Bos taurus DYM (Dymeclin)

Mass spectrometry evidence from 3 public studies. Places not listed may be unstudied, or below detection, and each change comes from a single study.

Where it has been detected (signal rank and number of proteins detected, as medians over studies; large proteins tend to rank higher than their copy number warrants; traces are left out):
submandibular gland [rank 940 of 3100 (1 study)]
granulosa cells [rank 2000 of 4100 (1 study)]
myoblasts [rank 3400 of 4800 (1 study)]